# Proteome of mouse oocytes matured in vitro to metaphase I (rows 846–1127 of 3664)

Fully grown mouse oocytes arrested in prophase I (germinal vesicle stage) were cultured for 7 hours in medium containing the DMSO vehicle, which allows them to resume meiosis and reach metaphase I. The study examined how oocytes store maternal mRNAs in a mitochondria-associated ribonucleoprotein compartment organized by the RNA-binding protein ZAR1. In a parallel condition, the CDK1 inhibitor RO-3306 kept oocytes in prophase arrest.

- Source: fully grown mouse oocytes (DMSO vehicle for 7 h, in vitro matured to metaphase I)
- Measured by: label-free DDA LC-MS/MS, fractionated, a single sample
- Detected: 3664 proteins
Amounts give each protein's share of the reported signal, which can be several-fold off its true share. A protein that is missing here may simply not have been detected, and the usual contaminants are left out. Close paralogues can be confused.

rank	gene_name	description	abundance (ppm)
846	Osbp	Oxysterol-binding protein 1	110
847	Igbp1	Immunoglobulin-binding protein 1	110
848	Eif3b	Eukaryotic translation initiation factor 3 subunit B	110
849	Csrp1	Cysteine and glycine-rich protein 1	110
850	Ddx1	ATP-dependent RNA helicase DDX1	110
851	Strn	Striatin	110
852	Ppid	Peptidyl-prolyl cis-trans isomerase D	110
853	Lrrc59	Leucine-rich repeat-containing protein 59	110
854	Tpd52l2	Tumor protein D54	110
855	Tnpo1	Transportin-1	110
856	Ube2l3	Ubiquitin-conjugating enzyme E2 L3	110
857	Txndc12	Thioredoxin domain-containing protein 12	110
858	Etfb	Electron transfer flavoprotein subunit beta	110
859	Gars1	Glycine--tRNA ligase	110
860	Hnrnpf	Heterogeneous nuclear ribonucleoprotein F	110
861	Nopchap1	NOP protein chaperone 1	110
862	Surf4	Surfeit locus protein 4	110
863	Xpo7	Exportin-7	110
864	Eif4g1	Eukaryotic translation initiation factor 4 gamma 1	110
865	Pgm2l1	Glucose 1,6-bisphosphate synthase	110
866	Spdl1	Protein Spindly	110
867	Rps6ka1	Ribosomal protein S6 kinase alpha-1	110
868	Pank2	Pantothenate kinase 2, mitochondrial	110
869	Psmd14	26S proteasome non-ATPase regulatory subunit 14	110
870	Tm9sf4	Transmembrane 9 superfamily member 4	110
871	Gk	Glycerol kinase	110
872	Slc25a1	Tricarboxylate transport protein, mitochondrial	110
873	Metap2	Methionine aminopeptidase 2	110
874	Ap2b1	AP-2 complex subunit beta	110
875	Ndufb11	NADH dehydrogenase [ubiquinone] 1 beta subcomplex subunit 11, mitochondrial	110
876	Stat3	Signal transducer and activator of transcription 3	110
877	Psmb7	Proteasome subunit beta type-7	110
878	Rab5a	Ras-related protein Rab-5A	110
879	Mapk3	Mitogen-activated protein kinase 3	110
880	Septin11	Septin-11	110
881	Rpa1	Replication protein A 70 kDa DNA-binding subunit	100
882	Pgm2	Phosphopentomutase	100
883	Sf3b3	Splicing factor 3B subunit 3	100
884	Rps17	Small ribosomal subunit protein eS17	100
885	Gpx4	Phospholipid hydroperoxide glutathione peroxidase GPX4	100
886	Palm3	Paralemmin-3	100
887	Tm9sf3	Transmembrane 9 superfamily member 3	100
888	Zw10	Centromere/kinetochore protein zw10 homolog	100
889	Ppp5c	Serine/threonine-protein phosphatase 5	100
890	Nploc4	Nuclear protein localization protein 4 homolog	100
891	Gga3	ADP-ribosylation factor-binding protein GGA3	100
892	Atp5pb	ATP synthase peripheral stalk subunit b, mitochondrial	100
893	Ruvbl2	RuvB-like 2	100
894	Asf1a	Histone chaperone ASF1A	100
895	Slc44a2	Choline transporter-like protein 2	100
896	Vma21	Vacuolar ATPase assembly integral membrane protein Vma21	100
897	Hnrnpd	Heterogeneous nuclear ribonucleoprotein D0	100
898	Ppp1r7	Protein phosphatase 1 regulatory subunit 7	100
899	Etf1	Eukaryotic peptide chain release factor subunit 1	100
900	Rpl34	Large ribosomal subunit protein eL34	100
901	Erp29	Endoplasmic reticulum resident protein 29	100
902	Trmt1	tRNA (guanine(26)-N(2))-dimethyltransferase	100
903	Rab3a	Ras-related protein Rab-3A	100
904	Itgb1	Integrin beta-1	100
905	Snrnp200	U5 small nuclear ribonucleoprotein 200 kDa helicase	100
906	Ubr4	E3 ubiquitin-protein ligase UBR4	100
907	Pdxdc1	Pyridoxal-dependent decarboxylase domain-containing protein 1	100
908	Acot8	Acyl-coenzyme A thioesterase 8	100
909	Serbp1	SERPINE1 mRNA-binding protein 1	99
910	Eif1ax/Eif1a	Eukaryotic translation initiation factor 1A, X-chromosomal	99
911	Specc1l	Cytospin-A	99
912	Pcca	Propionyl-CoA carboxylase alpha chain, mitochondrial	99
913	Rraga/Rragb	Ras-related GTP-binding protein A	99
914	Usp47	Ubiquitin carboxyl-terminal hydrolase 47	99
915	Macf1	Microtubule-actin cross-linking factor 1, isoforms 1/2/3/4	99
916	Stx17	Syntaxin-17	98
917	Eif5	Eukaryotic translation initiation factor 5	98
918	Ssb	Lupus La protein homolog	98
919	Ciapin1	Anamorsin	98
920	Sdf2l1	Stromal cell-derived factor 2-like protein 1	98
921	Sfpq	Splicing factor, proline- and glutamine-rich	98
922	Armc1	Armadillo repeat-containing protein 1	98
923	Nop58	Nucleolar protein 58	98
924	Ckap5	Cytoskeleton-associated protein 5	98
925	Sec13	Protein SEC13 homolog	98
926	Naalad2	N-acetylated-alpha-linked acidic dipeptidase 2	98
927	Rabgap1	Rab GTPase-activating protein 1	98
928	Ndufs1	NADH-ubiquinone oxidoreductase 75 kDa subunit, mitochondrial	97
929	Lman1	Protein ERGIC-53	97
930	Polr2d	DNA-directed RNA polymerase II subunit RPB4	97
931	Tusc3	Dolichyl-diphosphooligosaccharide--protein glycosyltransferase subunit TUSC3	97
932	Nup93	Nuclear pore complex protein Nup93	97
933	Psmb2	Proteasome subunit beta type-2	97
934	Psmd13	26S proteasome non-ATPase regulatory subunit 13	97
935	Eif3i	Eukaryotic translation initiation factor 3 subunit I	96
936	Rps19	Small ribosomal subunit protein eS19	96
937	Hacd3	Very-long-chain (3R)-3-hydroxyacyl-CoA dehydratase 3	96
938	Czib	CXXC motif containing zinc binding protein	96
939	Tjp1	Tight junction protein 1	96
940	Ctps1	CTP synthase 1	96
941	Usp4	Ubiquitin carboxyl-terminal hydrolase 4	96
942	Srsf1	Serine/arginine-rich splicing factor 1	96
943	Sucla2	Succinate--CoA ligase [ADP-forming] subunit beta, mitochondrial	96
944	Lamtor3	Ragulator complex protein LAMTOR3	96
945	Zfyve16	Zinc finger FYVE domain-containing protein 16	95
946	Pdpk1	3-phosphoinositide-dependent protein kinase 1	95
947	Gfpt1	Glutamine--fructose-6-phosphate aminotransferase [isomerizing] 1	95
948	Atp6ap2	Renin receptor	95
949	Ppp6r1	Serine/threonine-protein phosphatase 6 regulatory subunit 1	95
950	Guf1	Translation factor Guf1, mitochondrial	94
951	Ciao2b	Cytosolic iron-sulfur assembly component 2B	94
952	Smap1	Stromal membrane-associated protein 1	93
953	Rab8b	Ras-related protein Rab-8B	93
954	Sec23a	Protein transport protein Sec23A	93
955	Lrrfip1	Leucine-rich repeat flightless-interacting protein 1	93
956	Mydgf	Myeloid-derived growth factor	93
957	Uggt1	UDP-glucose:glycoprotein glucosyltransferase 1	93
958	Pithd1	PITH domain-containing protein 1	93
959	Hdlbp	Vigilin	92
960	Ppm1b	Protein phosphatase 1B	92
961	Rab11fip1	Rab11 family-interacting protein 1	92
962	Rpl32	Large ribosomal subunit protein eL32	92
963	Tsn	Translin	92
964	Rnf141	RING finger protein 141	92
965	Ifitm3	Interferon-induced transmembrane protein 3	92
966	Ogfr	Opioid growth factor receptor	92
967	Strap	Serine-threonine kinase receptor-associated protein	92
968	Adpgk	ADP-dependent glucokinase	91
969	Sorbs2	Sorbin and SH3 domain-containing protein 2	91
970	Dhfr	Dihydrofolate reductase	91
971	Ybx1	Y-box-binding protein 1	91
972	Twf1	Twinfilin-1	91
973	Hpcal1	Hippocalcin-like protein 1	91
974	Gnai3	Guanine nucleotide-binding protein G(i) subunit alpha-3	91
975	Hspa2	Heat shock-related 70 kDa protein 2	91
976	Rps28	Small ribosomal subunit protein eS28	90
977	Nup85	Nuclear pore complex protein Nup85	90
978	Kif23	Kinesin-like protein KIF23	90
979	Xrcc5	X-ray repair cross-complementing protein 5	90
980	Gspt2	Eukaryotic peptide chain release factor GTP-binding subunit ERF3B	90
981	Ilf2	Interleukin enhancer-binding factor 2	90
982	Ube2q1	Ubiquitin-conjugating enzyme E2 Q1	89
983	Slc16a1	Monocarboxylate transporter 1	89
984	Capza2	F-actin-capping protein subunit alpha-2	89
985	Cbx1	Chromobox protein homolog 1	89
986	Wipi2	WD repeat domain phosphoinositide-interacting protein 2	88
987	Blmh	Bleomycin hydrolase	88
988	Prodh	Proline dehydrogenase 1, mitochondrial	88
989	Actn1	Alpha-actinin-1	88
990	Mpst	3-mercaptopyruvate sulfurtransferase	88
991	Dynll2	Dynein light chain 2, cytoplasmic	88
992	Serpina3k	Serine protease inhibitor A3K	88
993	Eif3k	Eukaryotic translation initiation factor 3 subunit K	88
994	Arl1	ADP-ribosylation factor-like protein 1	87
995	Rcn2	Reticulocalbin-2	87
996	Gnb4	Guanine nucleotide-binding protein subunit beta-4	87
997	Atg2a	Autophagy-related protein 2 homolog A	87
998	Asz1	Ankyrin repeat, SAM and basic leucine zipper domain-containing protein 1	87
999	Pafah1b2	Platelet-activating factor acetylhydrolase IB subunit alpha2	87
1000	Chmp2a	Charged multivesicular body protein 2a	86
1001	Ndufs4	NADH dehydrogenase [ubiquinone] iron-sulfur protein 4, mitochondrial	86
1002	Ccdc117	Coiled-coil domain-containing protein 117	86
1003	Iars2	Isoleucine--tRNA ligase, mitochondrial	86
1004	Hars1	Histidine--tRNA ligase, cytoplasmic	86
1005	Lsm5	U6 snRNA-associated Sm-like protein LSm5	86
1006	Srsf7	Serine/arginine-rich splicing factor 7	86
1007	Ist1	IST1 homolog	86
1008	Txndc17	Thioredoxin domain-containing protein 17	86
1009	Prpf19	Pre-mRNA-processing factor 19	86
1010	Eif3l	Eukaryotic translation initiation factor 3 subunit L	86
1011	Vcan	Versican core protein	86
1012	Eci1	Enoyl-CoA delta isomerase 1, mitochondrial	86
1013	Cdv3	Protein CDV3	85
1014	Fmnl3	Formin-like protein 3	85
1015	Patl2	Protein PAT1 homolog 2	85
1016	Haus5	HAUS augmin-like complex subunit 5	85
1017	Myo18a	Unconventional myosin-XVIIIa	85
1018	Heatr6	HEAT repeat-containing protein 6	85
1019	Pdxp	Chronophin	85
1020	Calb1	Calbindin	85
1021	Psmd12	26S proteasome non-ATPase regulatory subunit 12	85
1022	Slk	STE20-like serine/threonine-protein kinase	85
1023	Cyth2	Cytohesin-2	84
1024	RtcA	RNA 3'-terminal phosphate cyclase	84
1025	Pigs	GPI-anchor transamidase component PIGS	84
1026	Stub1	E3 ubiquitin-protein ligase CHIP	84
1027	Bcl2l13	Bcl-2-like protein 13	83
1028	Dctn2	Dynactin subunit 2	83
1029	Nedd1	Protein NEDD1	83
1030	Rps23	Small ribosomal subunit protein uS12	83
1031	Dynlt1	Dynein light chain Tctex-type 1	83
1032	Arl3	ADP-ribosylation factor-like protein 3	83
1033	Tyms	Thymidylate synthase	83
1034	Cops7b	COP9 signalosome complex subunit 7b	83
1035	Sec62	Translocation protein SEC62	83
1036	Abcf3	ATP-binding cassette sub-family F member 3	83
1037	Dlgap5	Disks large-associated protein 5	83
1038	Rpa2	Replication protein A 32 kDa subunit	83
1039	Ubxn4	UBX domain-containing protein 4	83
1040	Pgls	6-phosphogluconolactonase	83
1041	Rps24	Small ribosomal subunit protein eS24	83
1042	Atp6v1f	V-type proton ATPase subunit F	83
1043	Mtap	S-methyl-5'-thioadenosine phosphorylase	83
1044	Tbcb	Tubulin-folding cofactor B	83
1045	Sar1a	Small COPII coat GTPase SAR1A	83
1046	Faf2	FAS-associated factor 2	83
1047	Hnrnph1	Heterogeneous nuclear ribonucleoprotein H	82
1048	Prxl2a	Peroxiredoxin-like 2A	82
1049	Eif4g2	Eukaryotic translation initiation factor 4 gamma 2	82
1050	Syncrip	Heterogeneous nuclear ribonucleoprotein Q	82
1051	Sec31a	Protein transport protein Sec31A	82
1052	Arih1	E3 ubiquitin-protein ligase ARIH1	82
1053	Emc8	ER membrane protein complex subunit 8	82
1054	Mapk1	Mitogen-activated protein kinase 1	82
1055	Nme2	Nucleoside diphosphate kinase B	82
1056	Bpnt1	3'(2'),5'-bisphosphate nucleotidase 1	82
1057	Map2k1	Dual specificity mitogen-activated protein kinase kinase 1	82
1058	Gfus	GDP-L-fucose synthase	81
1059	Rpl21	Large ribosomal subunit protein eL21	81
1060	Nif3l1	NIF3-like protein 1	81
1061	Cmpk1	UMP-CMP kinase	81
1062	Ipo9	Importin-9	81
1063	Atp1b3	Sodium/potassium-transporting ATPase subunit beta-3	81
1064	Rpl12	Large ribosomal subunit protein uL11	81
1065	Ptbp1	Polypyrimidine tract-binding protein 1	81
1066	Ttk	Dual specificity protein kinase TTK	80
1067	Septin7	Septin-7	80
1068	Hnrnpa0	Heterogeneous nuclear ribonucleoprotein A0	80
1069	Rrm2b	Ribonucleoside-diphosphate reductase subunit M2 B	80
1070	Gsn	Gelsolin	80
1071	Ncstn	Nicastrin	80
1072	Cd55/Cd55b	Complement decay-accelerating factor, GPI-anchored	80
1073	Srprb	Signal recognition particle receptor subunit beta	79
1074	Rdh11	Retinol dehydrogenase 11	79
1075	Hmgb1	High mobility group protein B1	79
1076	Ptgr1	Prostaglandin reductase 1	79
1077	Mms19	MMS19 nucleotide excision repair protein homolog	79
1078	Spr	Sepiapterin reductase	79
1079	Map2k2	Dual specificity mitogen-activated protein kinase kinase 2	78
1080	Pfkl	ATP-dependent 6-phosphofructokinase, liver type	78
1081	Mtx2	Metaxin-2	78
1082	Rnf170	E3 ubiquitin-protein ligase RNF170	78
1083	Iah1	Isoamyl acetate-hydrolyzing esterase 1 homolog	78
1084	Naa30	N-alpha-acetyltransferase 30	78
1085	Txndc2	Thioredoxin domain-containing protein 2	78
1086	Wars1	Tryptophan--tRNA ligase, cytoplasmic	77
1087	Acsl4	Long-chain-fatty-acid--CoA ligase 4	77
1088	Eif4g3	Eukaryotic translation initiation factor 4 gamma 3	77
1089	Son	Protein SON	77
1090	Hexim1	Protein HEXIM1	77
1091	Glo1	Lactoylglutathione lyase	76
1092	Nucb1	Nucleobindin-1	76
1093	Ndc80	Kinetochore protein NDC80 homolog	76
1094	Armc10	Armadillo repeat-containing protein 10	76
1095	Pcbd1	Pterin-4-alpha-carbinolamine dehydratase	76
1096	Bscl2	Seipin	76
1097	Fubp1	Far upstream element-binding protein 1	76
1098	Naa16	N-alpha-acetyltransferase 16, NatA auxiliary subunit	76
1099	Mtch1	Mitochondrial carrier homolog 1	76
1100	Sec63	Translocation protein SEC63 homolog	76
1101	Ppox	Protoporphyrinogen oxidase	76
1102	Mat2a	S-adenosylmethionine synthase isoform type-2	75
1103	Ap2s1	AP-2 complex subunit sigma	75
1104	Kit	Mast/stem cell growth factor receptor Kit	75
1105	Eif2b1	Translation initiation factor eIF2B subunit alpha	75
1106	Slc25a35	Solute carrier family 25 member 35	75
1107	Bub3	Mitotic checkpoint protein BUB3	75
1108	Cd151	CD151 antigen	75
1109	Huwe1	E3 ubiquitin-protein ligase HUWE1	75
1110	Actr2	Actin-related protein 2	75
1111	Stx5	Syntaxin-5	75
1112	Ppp1ca	Serine/threonine-protein phosphatase PP1-alpha catalytic subunit	74
1113	Pbdc1	Protein PBDC1	74
1114	Arl2	ADP-ribosylation factor-like protein 2	74
1115	Csnk2a1	Casein kinase II subunit alpha	74
1116	Tbcd	Tubulin-specific chaperone D	74
1117	Sec61a1	Protein transport protein Sec61 subunit alpha isoform 1	74
1118	Dsp	Desmoplakin	73
1119	Htra2	Serine protease HTRA2, mitochondrial	73
1120	Ap2m1	AP-2 complex subunit mu	73
1121	Gspt1	Eukaryotic peptide chain release factor GTP-binding subunit ERF3A	73
1122	Npepps	Puromycin-sensitive aminopeptidase	73
1123	Relch	RAB11-binding protein RELCH	73
1124	Pygb	Glycogen phosphorylase, brain form	73
1125	Acot13	Acyl-coenzyme A thioesterase 13	73
1126	Actr3	Actin-related protein 3	73
1127	Supt16h	FACT complex subunit SPT16	73